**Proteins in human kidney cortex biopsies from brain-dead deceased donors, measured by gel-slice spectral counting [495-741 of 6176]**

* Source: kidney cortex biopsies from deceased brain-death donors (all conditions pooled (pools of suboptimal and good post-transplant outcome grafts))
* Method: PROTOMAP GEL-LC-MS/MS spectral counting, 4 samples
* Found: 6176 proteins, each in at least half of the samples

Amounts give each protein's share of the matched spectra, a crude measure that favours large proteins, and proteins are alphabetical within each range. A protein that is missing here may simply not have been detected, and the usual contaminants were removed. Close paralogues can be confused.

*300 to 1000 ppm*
* AARS1 [P49588]
* ABCB1 [P08183]
* ACAA1 [P09110]
* ACAD11 [Q709F0]
* ACADS [P16219]
* ACE [P12821]
* ACE2 [Q9BYF1]
* ACOX1 [Q15067]
* ACOX2 [Q99424]
* ACSS1 [Q9NUB1]
* ADD1 [P35611]
* ADD3 [Q9UEY8]
* ADH6 [P28332]
* AFDN [P55196]
* AGL [P35573]
* AGXT2 [Q9BYV1]
* AKR7A2 [O43488]
* ALDH3A2 [P51648]
* ANK2 [Q01484]
* ANXA11 [P50995]
* ANXA7 [P20073]
* AP1G1 [O43747]
* AP2M1 [Q96CW1]
* AP3B1 [O00203]
* APEH [P13798]
* ARHGDIA [P52565]
* ASL [P04424]
* ASPN [Q9BXN1]
* ATIC [P31939]
* ATP5ME [P56385]
* ATP5MF [P56134]
* ATP6V1H [Q9UI12]
* AUH [Q13825]
* AZGP1 [P25311]
* BCAP31 [P51572]
* BCKDHA [P12694]
* BLVRB [P30043]
* C5 [P01031]
* CAPNS1 [P04632]
* CAPZB [P47756]
* CAST [P20810]
* CCT6A [P40227]
* CCT7 [Q99832]
* CDC42 [P60953]
* CES2 [O00748]
* CFB [P00751]
* CFH [P08603]
* CGNL1 [Q0VF96]
* CHCHD3 [Q9NX63]
* CLIC1 [O00299]
* CLU [P10909]
* CNN3 [Q15417]
* CNP [P09543]
* COL15A1 [P39059]
* COX5A [P20674]
* COX5B [P10606]
* COX6B1 [P14854]
* CPVL [Q9H3G5]
* CRAT [P43155]
* CSE1L [P55060]
* CSRP1 [P21291]
* CTSH [P09668]
* CYB5R3 [P00387]
* CYP4A11 [Q02928]
* DARS1 [P14868]
* DARS2 [Q6PI48]
* DCTN1 [Q14203]
* DDAH1 [O94760]
* DDT [P30046]
* DDX1 [Q92499]
* DDX39B [Q13838]
* DDX3X [O00571]
* DHTKD1 [Q96HY7]
* DHX15 [O43143]
* DLAT [P10515]
* DNAJC11 [Q9NVH1]
* DNAJC13 [O75165]
* DNM1L [O00429]
* DSTN [P60981]
* ECHDC3 [Q96DC8]
* ECI1 [P42126]
* EEA1 [Q15075]
* EHD1 [Q9H4M9]
* EHD4 [Q9H223]
* EIF4B [P23588]
* ENPEP [Q07075]
* EPHX1 [P07099]
* EPPK1 [P58107]
* EPS8L2 [Q9H6S3]
* ERP29 [P30040]
* ESD [P10768]
* ESYT1 [Q9BSJ8]
* F9 [P00740]
* FAHD1 [Q6P587]
* FMO1 [Q01740]
* GALM [Q96C23]
* GGT5 [P36269]
* GHITM [Q9H3K2]
* GLDC [P23378]
* GLYATL1 [Q969I3]
* GNAI2 [P04899]
* GNB2 [P62879]
* GOLGB1 [Q14789]
* GOT1 [P17174]
* GPT [P24298]
* GSTK1 [Q9Y2Q3]
* H1-0 [P07305]
* HDLBP [Q00341]
* HIBADH [P31937]
* HINT1 [P49773]
* HKDC1 [Q2TB90]
* HNRNPD [Q14103]
* HNRNPH1 [P31943]
* HNRNPL [P14866]
* HSPA2 [P54652]
* HYOU1 [Q9Y4L1]
* IARS1 [P41252]
* IDH3A [P50213]
* IGF2R [P11717]
* ILK [Q13418]
* ILVBL [A1L0T0]
* IPO5 [O00410]
* ITGA6 [P23229]
* IVD [P26440]
* KHSRP [Q92945]
* KIF13B [Q9NQT8]
* KNG1 [P01042]
* KRT7 [P08729]
* LAMB2 [P55268]
* LASP1 [Q14847]
* LDHD [Q86WU2]
* LETM1 [O95202]
* LGALS1 [P09382]
* LGALS3BP [Q08380]
* LTA4H [P09960]
* LYZ [P61626]
* MACROH2A1 [O75367]
* MPC2 [O95563]
* MSRA [Q9UJ68]
* MTARC2 [Q969Z3]
* MYH14 [Q7Z406]
* MYL12A [P19105]
* NCKAP1 [Q9Y2A7]
* NDRG1 [Q92597]
* NDUFA10 [O95299]
* NDUFA12 [Q9UI09]
* NDUFS8 [O00217]
* NIT2 [Q9NQR4]
* NOMO2 [Q5JPE7]
* NPC2 [P61916]
* NQO2 [P16083]
* NSF [P46459]
* OCIAD2 [Q56VL3]
* OPLAH [O14841]
* ORM1 [P02763]
* OXCT1 [P55809]
* P0DOX8 (Immunoglobulin lambda-1 light chain)
* PABPC1 [P11940]
* PALLD [Q8WX93]
* PARP1 [P09874]
* PCYOX1 [Q9UHG3]
* PDHB [P11177]
* PDIA6 [Q15084]
* PDLIM5 [Q96HC4]
* PEPD [P12955]
* PFKP [Q01813]
* PGD [P52209]
* PHGDH [O43175]
* PICALM [Q13492]
* PPA2 [Q9H2U2]
* PPP2R1A [P30153]
* PRDX5 [P30044]
* PRKAR2A [P13861]
* PRODH2 [Q9UF12]
* PSMA7 [O14818]
* PSMD1 [Q99460]
* PSMD2 [Q13200]
* PSME2 [Q9UL46]
* QARS1 [P47897]
* QDPR [P09417]
* RAB10 [P61026]
* RAB7A [P51149]
* RAC1 [P63000]
* RANBP2 [P49792]
* RAP1B [P61224]
* RARS1 [P54136]
* RBP5 [P82980]
* RHOC [P08134]
* RNF213 [Q63HN8]
* RNPEP [Q9H4A4]
* RPL13A [P40429]
* RPL18 [Q07020]
* RPL7 [P18124]
* RPN2 [P04844]
* RPS11 [P62280]
* RPS16 [P62249]
* RPS18 [P62269]
* RPS3 [P23396]
* RPS3A [P61247]
* RPS4X [P62701]
* RPS7 [P62081]
* RPS9 [P46781]
* S100A10 [P60903]
* SCIN [Q9Y6U3]
* SCP2 [P22307]
* SEC23A [Q15436]
* SEC31A [O94979]
* SEPTIN7 [Q16181]
* SEPTIN9 [Q9UHD8]
* SERPINB6 [P35237]
* SF3B3 [Q15393]
* SFXN1 [Q9H9B4]
* SFXN2 [Q96NB2]
* SHMT2 [P34897]
* SLC5A1 [P13866]
* SLC5A12 [Q1EHB4]
* SLC5A2 [P31639]
* SNX2 [O60749]
* SPAG9 [O60271]
* ST13 [P50502]
* STAT3 [P40763]
* STIP1 [P31948]
* STT3A [P46977]
* STXBP2 [Q15833]
* SUCLA2 [Q9P2R7]
* SURF4 [O15260]
* TALDO1 [P37837]
* TGFBI [Q15582]
* TINAG [Q9UJW2]
* TLN2 [Q9Y4G6]
* TRIM28 [Q13263]
* UGP2 [Q16851]
* UGT2A3 [Q6UWM9]
* UQCRFS1 [P47985]
* USP5 [P45974]
* USP9X [Q93008]
* VDAC3 [Q9Y277]
* WARS1 [P23381]
* YWHAB [P31946]
* YWHAG [P61981]
* YWHAQ [P27348]

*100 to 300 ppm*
* ANXA1 [P04083]
* AP1B1 [Q10567]
* ATP6V1E1 [P36543]
* GSTT1 [P30711]
* HDHD3 [Q9BSH5]
* LAD1 [O00515]